Vitis vinifera VIT_03s0063g00830 Alpha/beta hydrolase fold-3 domain-containing protein

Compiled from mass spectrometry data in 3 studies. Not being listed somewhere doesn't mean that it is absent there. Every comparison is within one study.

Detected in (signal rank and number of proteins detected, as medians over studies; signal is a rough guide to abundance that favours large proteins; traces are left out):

  berry skin (Vitis vinifera with Vitis berlandieri with Vitis riparia) [rank 510 of 1000 (1 study)]
  berry skin (Vitis vinifera with Vitis labrusca) [rank 460 of 820 (1 study)]
  leaf petiole (Vitis vinifera with Grapevine red blotch virus) [rank 1200 of 4000 (1 study)]
  berry skin [rank 660 of 1000 (1 study)]
  berry mesocarp [rank 900 of 1400 (1 study)]
  leaf petiole [rank 1600 of 3900 (1 study)]
  leaf (Vitis vinifera with Grapevine red blotch virus) [rank 1900 of 3000 (1 study)]

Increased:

  veraison vs pre-veraison — berry mesocarp of Niagara Rosada grapevine — 1.7-fold (n=3)
  post-veraison vs pre-veraison — berry mesocarp of Niagara Rosada grapevine — 2.7-fold (n=3)
  post-veraison vs veraison — berry mesocarp of Niagara Rosada grapevine — 1.6-fold (n=3)